# SMG8 (Isoform of E1BZ78, Uncharacterized protein) in Gallus gallus

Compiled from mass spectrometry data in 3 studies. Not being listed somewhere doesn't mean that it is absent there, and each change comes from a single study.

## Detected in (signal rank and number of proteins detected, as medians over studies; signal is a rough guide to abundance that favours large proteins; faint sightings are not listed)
  DT40 cells: no. 2600 of 6100 (1 study)
  midbrain: no. 3200 of 5800 (1 study)
  bursa of Fabricius (Gallus gallus with Reticuloendotheliosis virus): no. 3700 of 5600 (1 study)